Nmnat (Nicotinamide-nucleotide adenylyltransferase) in Drosophila melanogaster

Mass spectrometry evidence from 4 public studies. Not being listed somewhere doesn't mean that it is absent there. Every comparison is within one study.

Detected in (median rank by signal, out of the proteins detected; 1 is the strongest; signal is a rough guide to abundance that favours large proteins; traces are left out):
  S2R+ cells: no. 1700 of 4200 (1 study)
  testis: no. 2800 of 5700 (1 study)

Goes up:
  POLγ exonuclease-deficient mtDNA mutator vs tamas wild-type control — fat body of third instar Drosophila melanogaster larvae — 2.6× (n=4)
  Fl(2)d knockdown vs lacZ control knockdown — Drosophila S2R+ cells — 1.7× (n=4)

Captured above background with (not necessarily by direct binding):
  cytosolic V5-TurboID vs lacZ without TurboID — NeutrAvidin pull-downs of biotinylated proteins from fat body of Drosophila melanogaster larvae 6 h after wing imaginal disc ablation — quantified only in cytosolic V5-TurboID (n=3)
  cytosolic V5-TurboID vs lacZ without TurboID — NeutrAvidin pull-downs of biotinylated proteins from fat body of non-ablated Drosophila melanogaster larvae, sampled at the 0 h time point — 13× (n=3)